**Homo sapiens LGALS1 (Galectin-1) (entries 1 to 256 of 1539)**

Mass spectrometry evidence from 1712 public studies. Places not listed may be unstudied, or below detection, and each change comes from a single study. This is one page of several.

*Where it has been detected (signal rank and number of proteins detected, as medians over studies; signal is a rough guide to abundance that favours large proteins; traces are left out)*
* HMEC-1 cells	no. 2 of 3300 (1 study)
* QH cells	no. 3 of 3500 (1 study)
* lung endothelial cells	no. 5 of 8500 (1 study)
* H1975 cells	no. 3 of 3000 (1 study)
* kidney endothelial cells	no. 6 of 8500 (1 study)
* liver endothelial cells	no. 6 of 8400 (1 study)
* aortic smooth muscle cells	no. 5 of 5300 (1 study)
* blood outgrowth endothelial cells	no. 7 of 8300 (1 study)
* brain endothelial cells	no. 8 of 8500 (1 study)
* cardiac endothelial cells	no. 8 of 8400 (1 study)
* neuroepithelial stem cells	no. 5 of 3200 (1 study)
* lung microvascular endothelial cells	no. 7 of 4600 (1 study)
* LX-2 cells	no. 9 of 7300 (2 studies, 3 to 15)
* adipose-derived stem cells	no. 6 of 3100 (1 study)
* valve interstitial cells	no. 11 of 7600 (1 study)
* cytotrophoblast progenitor cells	no. 7 of 2900 (1 study)
* SK-MEL-239 cells	no. 9 of 4700 (1 study)
* DKFZ-BT66 cells	no. 10 of 5700 (1 study)
* hCMEC/D3 cells	no. 10 of 5500 (2 studies, 9 to 12)
* endothelial colony forming cells	no. 13 of 8300 (1 study)
* olfactory neuroepithelial cells	no. 8 of 2900 (1 study)
* microglia	no. 13 of 7200 (1 study)
* cultured adipocytes	no. 12 of 6000 (1 study)
* AC16 cells	no. 12 of 6500 (2 studies, 6 to 19)
* HSMM-C3 cells	no. 10 of 4100 (1 study)
* HFF-1 cells (Homo sapiens with Monkeypox virus)	no. 9 of 3000 (1 study)
* NLF cells	no. 10 of 3600 (1 study)
* bone marrow mesenchymal progenitor cells	no. 10 of 3500 (1 study)
* testicular peritubular cells	no. 9 of 2600 (2 studies, 4 to 14)
* CuFi-5 cells	no. 11 of 3700 (1 study)
* dental pulp stem cells	no. 12 of 4400 (1 study)
* DKFZ-BT40 cells	no. 14 of 5600 (1 study)
* teratoma	no. 11 of 3400 (1 study)
* SCC-25 cells	no. 11 of 3300 (1 study)
* menstrual blood-derived mesenchymal stem cells	no. 7 of 1300 (1 study)
* meibomian gland carcinoma cells	no. 12 of 3800 (1 study)
* aortic endothelial cells	no. 16 of 6100 (2 studies, 7 to 24)
* LPS141 cells	no. 17 of 6600 (1 study)
* monocyte-derived mature dendritic cells (Homo sapiens with Human alphaherpesvirus 2)	no. 13 of 3900 (1 study)
* BJ-5ta cells	no. 17 of 6400 (1 study)
* RCC4 cells	no. 17 of 6300 (1 study)
* cancer-associated fibroblasts	no. 18 of 6700 (2 studies, 11 to 26)
* SNU-387 cells	no. 18 of 6300 (2 studies, 7 to 30)
* SK-MEL-2 cells	no. 19 of 6600 (1 study)
* Hs68 cells	no. 8 of 1200 (1 study)
* gingival fibroblasts (Homo sapiens with Human alphaherpesvirus 1)	no. 17 of 5200 (1 study)
* monocyte-derived mature dendritic cells	no. 15 of 3900 (1 study)
* mature monocyte-derived dendritic cells (Homo sapiens with human herpesvirus 2)	no. 15 of 3800 (1 study)
* mature monocyte-derived dendritic cells	no. 15 of 3800 (1 study)
* dermal fibroblasts	no. 18 of 5300 (10 studies, middle half 9 to 29)
* BJ fibroblasts	no. 13 of 2500 (1 study)
* epithelial cells	no. 14 of 2900 (1 study)
* HFFF-TERT fibroblasts (Homo sapiens with human cytomegalovirus)	no. 21 of 5800 (1 study)
* fibroblasts (Homo sapiens with Human betaherpesvirus 5)	no. 23 of 6900 (1 study)
* monocyte-derived mature dendritic cells (Homo sapiens with Human alphaherpesvirus 1)	no. 18 of 3900 (1 study)
* IMR-90 cells	no. 25 of 7500 (1 study)
* foreskin fibroblasts	no. 16 of 3000 (3 studies, 12 to 42)
* H1299 cells	no. 25 of 7300 (3 studies, 16 to 36)
* mature monocyte-derived dendritic cells (Homo sapiens with human herpesvirus 1)	no. 18 of 3800 (1 study)
* NCH82 cells	no. 15 of 2600 (1 study)
* ARPE-19 cells	no. 24 of 6600 (2 studies, 12 to 36)
* mesenchymal stem cells	no. 21 of 4800 (4 studies, 15 to 72)
* brain microvascular endothelial cells	no. 22 of 4900 (5 studies, 14 to 25)
* hTERT RPE-1 cells	no. 27 of 7100 (3 studies, 9 to 31)
* U-87 MG cells	no. 23 of 5200 (4 studies, 8 to 660)
* articular chondrocytes	no. 20 of 4000 (2 studies, 12 to 29)
* astrocytes	no. 21 of 4000 (3 studies, 21 to 76)
* CD8+ T cell clones	no. 18 of 2800 (1 study)
* fibroblasts	no. 26 of 5700 (6 studies, 10 to 44)
* bone marrow leukemic blasts	no. 16 of 2200 (1 study)
* SNU-475 cells	no. 11 of 1000 (1 study)
* umbilical vein endothelial cells	no. 22 of 4100 (6 studies, 7 to 88)
* BLM cells	no. 31 of 7700 (1 study)
* mammary xenograft tumor (Homo sapiens with Mus musculus)	no. 32 of 8100 (1 study)
* HMC3 cells	no. 32 of 8100 (2 studies, 6 to 58)
* germinal vesicle oocytes	no. 28 of 6000 (1 study)
* Caki-2 cells	no. 18 of 2100 (2 studies, 13 to 22)
* pancreatic tumor	no. 28 of 5100 (4 studies, 10 to 68)
* coronary artery endothelial cells	no. 24 of 3900 (4 studies, 9 to 620)
* SK-MEL-147 cells	no. 35 of 8000 (1 study)
* circulating osteoprogenitor cells	no. 21 of 2900 (1 study)
* cholangiocytes	no. 34 of 7500 (1 study)
* RPTEC/TERT1 cells	no. 24 of 3300 (2 studies, 18 to 29)
* Tig120 fibroblasts	no. 24 of 3500 (1 study)
* brown adipocytes	no. 23 of 3100 (1 study)
* N/TERT-1 keratinocytes	no. 36 of 6900 (1 study)
* mesangial cells	no. 36 of 6800 (1 study)
* 2-cell embryo	no. 34 of 6100 (1 study)
* skin fibroblasts	no. 28 of 3900 (10 studies, middle half 11 to 69)
* bronchial epithelial cells (Homo sapiens with Severe acute respiratory syndrome coronavirus 2)	no. 33 of 5400 (1 study)
* THP-1 cells (Homo sapiens with Mycobacterium marinum)	no. 25 of 3100 (1 study)
* MD55A3 cells	no. 40 of 7700 (1 study)
* pericytes (Homo sapiens with Severe acute respiratory syndrome coronavirus 2)	no. 37 of 6500 (1 study)
* bronchial epithelial cells (Homo sapiens with Severe acute respiratory syndrome-related coronavirus)	no. 34 of 5400 (1 study)
* HUVEC	no. 36 of 6000 (7 studies, 12 to 180)
* HUVEC-CS cells	no. 36 of 5900 (1 study)
* trophectoderm stem cells	no. 26 of 3000 (1 study)
* leukemic stem/progenitor cells	no. 42 of 7800 (1 study)
* HFF-1 cells	no. 33 of 4700 (4 studies, 8 to 83)
* SW1990 cells	no. 41 of 7000 (1 study)
* pericytes (Homo sapiens with Human immunodeficiency virus 1 with Severe acute respiratory syndrome coronavirus 2)	no. 40 of 6500 (1 study)
* fibroblasts (Homo sapiens with Murine respirovirus)	no. 43 of 7300 (1 study)
* SK-N-SH cells	no. 29 of 3300 (1 study)
* hepatic stellate cells	no. 42 of 6400 (1 study)
* U2OS cells	no. 36 of 4800 (20 studies, middle half 20 to 97)
* pancreatic cancer cell lines	no. 32 of 3500 (1 study)
* synovial fibroblasts	no. 26 of 2200 (3 studies, 10 to 98)
* NCI-H1650 cells	no. 33 of 3300 (1 study)
* skull bone marrow	no. 38 of 4300 (1 study)
* iPSC-derived macrophages	no. 40 of 4500 (4 studies, 16 to 89)
* iPSC-derived astrocytes	no. 48 of 6800 (4 studies, 34 to 88)
* right atrial appendage	no. 37 of 3900 (1 study)
* myoblasts (Homo sapiens with Zika virus)	no. 34 of 3300 (1 study)
* SK-N-SH cells (Homo sapiens with West Nile virus)	no. 34 of 3200 (1 study)
* OVCAR-8 cells	no. 47 of 6000 (3 studies, 28 to 140)
* triple-negative breast cancer cells	no. 29 of 2300 (1 study)
* alveolar type 2 epithelial cells	no. 31 of 2600 (1 study)
* iPSC-derived skeletal muscle cells	no. 21 of 1200 (1 study)
* liver sinusoidal endothelial cells	no. 51 of 6800 (1 study)
* THP-1 cells	no. 41 of 4400 (19 studies, middle half 24 to 98)
* bone marrow mesenchymal stromal cells	no. 43 of 4800 (2 studies, 24 to 62)
* MV4-11 cells	no. 50 of 6300 (6 studies, 35 to 150)
* NCI-H2030 cells	no. 47 of 5600 (2 studies, 36 to 58)
* bone marrow mesenchymal stem cells	no. 40 of 4000 (3 studies, 29 to 730)
* motor cortex	no. 35 of 3000 (1 study)
* KGN cells	no. 41 of 4100 (3 studies, 13 to 57)
* PEO1 cells	no. 51 of 6300 (1 study)
* dental pulp	no. 19 of 870 (1 study)
* subcutaneous adipose tissue	no. 36 of 3100 (4 studies, 19 to 73)
* vestibular schwannoma	no. 15 of 530 (1 study)
* HFFF-TERT fibroblasts	no. 54 of 6900 (2 studies, 50 to 58)
* SK-N-SH cells (Homo sapiens with Japanese encephalitis virus)	no. 37 of 3200 (1 study)
* colon submucosa/wall	no. 36 of 3000 (1 study)
* BEAS-2B cells	no. 33 of 2500 (3 studies, 14 to 260)
* HFFF-TERT fibroblasts (Homo sapiens with Vaccinia virus)	no. 55 of 6900 (2 studies)
* HFF-1 cells (Homo sapiens with Human betaherpesvirus 5)	no. 47 of 5100 (1 study)
* OCI-AML5 cells	no. 51 of 5900 (1 study)
* visceral adipose tissue	no. 32 of 2300 (3 studies, 25 to 57)
* MDA-MB-231 cells	no. 44 of 4100 (40 studies, middle half 28 to 120)
* THP-1 cells (Homo sapiens with Semliki Forest virus)	no. 48 of 4900 (1 study)
* WM-266-4 cells	no. 34 of 2500 (1 study)
* head and neck squamous cell carcinoma tumor	no. 66 of 9200 (1 study)
* THP-1 macrophages	no. 39 of 3200 (11 studies, middle half 22 to 58)
* HPNE cells	no. 36 of 2600 (2 studies, 30 to 42)
* HFFF-TERT fibroblasts (Homo sapiens with Human betaherpesvirus 5)	no. 59 of 7000 (2 studies, 38 to 80)
* HSB-2 cells	no. 41 of 3300 (1 study)
* PANC-1 cells	no. 44 of 3800 (10 studies, middle half 32 to 66)
* A1847 cells	no. 48 of 4400 (1 study)
* lentoid bodies	no. 68 of 8700 (1 study)
* H226 cells	no. 41 of 3100 (1 study)
* HBEC3-KT cells	no. 50 of 4600 (1 study)
* blastocyst	no. 56 of 5800 (1 study)
* WM239A cells	no. 63 of 7200 (1 study)
* SGBS preadipocytes	no. 38 of 2600 (1 study)
* EBC-1 cells	no. 53 of 5000 (2 studies, 45 to 61)
* iPSC-derived myoblasts	no. 57 of 5700 (1 study)
* NCI-H1975 cells	no. 56 of 5500 (2 studies, 32 to 80)
* LOUCY cells	no. 46 of 3600 (1 study)
* HFFF2 cells	no. 63 of 6700 (1 study)
* interventricular septum	no. 57 of 5400 (1 study)
* monocyte-derived dendritic cells	no. 36 of 2100 (1 study)
* proximal tubular epithelial cells	no. 63 of 6400 (1 study)
* 143B cells	no. 54 of 4500 (1 study)
* ES-2 cells	no. 56 of 4800 (1 study)
* fibroblasts (Homo sapiens with human cytomegalovirus)	no. 66 of 6600 (1 study)
* PC-3 cells	no. 62 of 5800 (10 studies, middle half 50 to 110)
* 451Lu cells	no. 52 of 4000 (1 study)
* H441 cells	no. 72 of 7600 (3 studies, 59 to 89)
* CaOV3 cells	no. 59 of 5000 (1 study)
* activated CD4+ T cells	no. 49 of 3400 (1 study)
* SaOS-2 cells	no. 62 of 5400 (2 studies, 14 to 110)
* ML-2 cells	no. 64 of 5800 (1 study)
* myoblasts	no. 44 of 2700 (2 studies, 31 to 56)
* dermal microvascular endothelial cells	no. 70 of 6700 (2 studies, 24 to 120)
* SK-N-SH cells (Homo sapiens with Severe acute respiratory syndrome coronavirus 2)	no. 58 of 4600 (1 study)
* BT40 cells	no. 58 of 4600 (1 study)
* RPE1 cells	no. 46 of 3000 (6 studies, 12 to 300)
* coronary artery smooth muscle cells	no. 52 of 3600 (2 studies, 51 to 52)
* cardiac fibroblasts	no. 48 of 3200 (2 studies, 15 to 82)
* PC-3 and PC-3M cells	no. 44 of 2600 (1 study)
* HT-1080 cells	no. 61 of 5000 (5 studies, 19 to 230)
* ovarian tumor	no. 74 of 7300 (3 studies, 46 to 160)
* A375 cells	no. 64 of 5500 (15 studies, middle half 52 to 160)
* A-498 cells	no. 64 of 5300 (2 studies, 28 to 99)
* MCF10A cells	no. 52 of 3400 (11 studies, middle half 38 to 100)
* MRC-5 cells	no. 53 of 3500 (3 studies, 6 to 75)
* monocytes	no. 48 of 2900 (4 studies, 30 to 140)
* femoral artery	no. 55 of 3600 (1 study)
* kidney tubular epithelial cells	no. 88 of 9200 (1 study)
* BT-549 cells	no. 72 of 5900 (4 studies, 21 to 810)
* glioblastoma stem cells	no. 50 of 2900 (2 studies, 26 to 75)
* AC16 cells (Homo sapiens with Severe acute respiratory syndrome coronavirus 2)	no. 62 of 4400 (1 study)
* 1BR3-hTERT cells	no. 81 of 7400 (1 study)
* iPSC-derived astrocytes (Homo sapiens with JC polyomavirus)	no. 82 of 7600 (1 study)
* N/TERT keratinocytes	no. 65 of 4700 (1 study)
* OMM2.5 cells	no. 55 of 3400 (1 study)
* MRC-5 cells (Homo sapiens with Simian adenovirus Y25 with Severe acute respiratory syndrome coronavirus 2)	no. 74 of 5900 (1 study)
* tumor pericytes	no. 72 of 5600 (1 study)
* limbal epithelial stem cells	no. 62 of 4100 (1 study)
* SK-OV-3 cells	no. 57 of 3400 (6 studies, 18 to 110)
* AGS cells	no. 71 of 5300 (3 studies, 66 to 88)
* H4 cells	no. 71 of 5100 (1 study)
* A549-ACE2 cells (Homo sapiens with Severe acute respiratory syndrome-related coronavirus)	no. 75 of 5700 (1 study)
* melanoma	no. 86 of 7300 (3 studies, 45 to 470)
* OMM2.3 cells	no. 58 of 3300 (1 study)
* A375R cells	no. 76 of 5600 (1 study)
* MDA-MB-436 cells	no. 41 of 1600 (1 study)
* SeAx cells	no. 60 of 3500 (1 study)
* KURAMOCHI cells	no. 73 of 5100 (1 study)
* pelvis	no. 76 of 5400 (1 study)
* U251 cells	no. 76 of 5400 (3 studies, 46 to 230)
* THP-1 macrophages (Homo sapiens with Vaccinia virus)	no. 88 of 7200 (1 study)
* bone marrow stromal stem cells	no. 63 of 3700 (1 study)
* lymphoma cell lines	no. 100 of 9100 (1 study)
* patient-derived glioblastoma cells	no. 67 of 4100 (1 study)
* HCA2 fibroblasts	no. 47 of 2000 (1 study)
* KKU-100 cells	no. 12 of 130 (1 study)
* PANC-1 and stellate cell co-culture	no. 50 of 2200 (1 study)
* 786-O cells	no. 43 of 1600 (3 studies, 18 to 230)
* OV231 cells	no. 91 of 7200 (1 study)
* epidermis of skin equivalent	no. 65 of 3700 (1 study)
* pericytes	no. 87 of 6500 (1 study)
* OPM-2 cells	no. 98 of 8100 (1 study)
* SD-1 cells	no. 83 of 5700 (1 study)
* GAMG cells	no. 92 of 7000 (2 studies, 56 to 130)
* LN-18 cells	no. 53 of 2300 (1 study)
* bronchial epithelial cells	no. 68 of 3700 (3 studies, 29 to 350)
* WPMY-1 cells	no. 62 of 3100 (1 study)
* astrocytes (Homo sapiens with Severe acute respiratory syndrome coronavirus 2)	no. 84 of 5600 (1 study)
* Hs 578T cells	no. 84 of 5600 (2 studies, 35 to 130)
* liver metastasis	no. 95 of 7000 (1 study)
* monocyte-derived macrophages	no. 67 of 3400 (11 studies, middle half 34 to 120)
* myocardium	no. 61 of 2800 (1 study)
* MIA PaCa-2 cells	no. 82 of 5100 (13 studies, middle half 50 to 170)
* bile duct	no. 60 of 2800 (2 studies, 34 to 87)
* SiHa cells (Homo sapiens with Human papillomavirus type 16)	no. 73 of 3900 (1 study)
* PL-21 cells	no. 89 of 5700 (1 study)
* craniopharyngioma	no. 71 of 3600 (1 study)
* KG-1 cells	no. 93 of 6000 (1 study)
* Mono-Mac-6 cells	no. 94 of 6000 (1 study)
* KG-1a cells	no. 94 of 6000 (1 study)
* anterior lens capsule	no. 90 of 5500 (1 study)
* ReN-derived astrocytes	no. 59 of 2300 (1 study)
* aortic valve	no. 76 of 3800 (1 study)
* proximal colon	no. 49 of 1600 (1 study)
* ovary	no. 75 of 3600 (2 studies, 8 to 140)
* myotubes	no. 63 of 2500 (3 studies, 29 to 130)
* colorectal tumor	no. 80 of 4000 (5 studies, 40 to 1400)
* distal colon	no. 50 of 1600 (1 study)
* MM.1S cells	no. 95 of 5600 (8 studies, middle half 60 to 200)
* MOLM-13 cells	no. 88 of 4800 (4 studies, 47 to 180)
* SK-MEL-28 cells	no. 110 of 7000 (2 studies, 75 to 140)
* tumor-associated macrophages	no. 88 of 4700 (2 studies, 21 to 160)
* appendix	no. 58 of 2000 (1 study)
* CD8+ CAR-T cells	no. 100 of 6400 (1 study)
* ECRF24 cells	no. 75 of 3300 (1 study)